**Nom1, Protein Nom1, Rattus norvegicus [M0R6J5]**

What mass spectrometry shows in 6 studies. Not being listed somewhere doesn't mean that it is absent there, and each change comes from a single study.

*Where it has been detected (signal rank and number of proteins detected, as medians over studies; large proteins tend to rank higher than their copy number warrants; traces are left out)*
• heart primordium | #2700 of 7200 (1 study)
• INS-1E cells | #4200 of 10000 (1 study)
• INS-1 cells | #3200 of 5000 (1 study)
• primitive heart tube | #3800 of 7100 (1 study)

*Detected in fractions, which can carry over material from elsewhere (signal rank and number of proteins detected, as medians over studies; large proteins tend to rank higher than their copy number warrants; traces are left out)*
• INS-1E cells, nucleus | #1100 of 9300 (1 study)
• L6 myoblasts, membranes | #1400 of 6200 (1 study)

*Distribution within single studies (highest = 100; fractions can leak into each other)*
• fractions of INS-1E cells: nucleus 100, membranes 18, whole 11

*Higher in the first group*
• Tbx18 transduction vs GFP transduction [neonatal rat ventricular myocytes in culture]: 1.5x (n=5)

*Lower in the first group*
• thapsigargin 200 nM (16 h) vs untreated [rat INS-1E insulinoma cells]: 1.6x (n=2)
• thapsigargin 200 nM (24 h) vs untreated [rat INS-1E insulinoma cells]: 1.6x (n=2)
• 3 days of differentiation vs undifferentiated myoblasts [membrane-enriched fraction of rat L6 myoblast cell line differentiated into myotubes]: 1.6x (n=3)
• 7-day myotubes vs undifferentiated myoblasts [membrane-enriched fraction of rat L6 myoblast cell line differentiated into myotubes]: 2.2x (n=3)

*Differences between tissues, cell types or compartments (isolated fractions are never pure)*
• nucleus vs total lysate [Rattus norvegicus INS-1E cells]: 9x higher (n=3)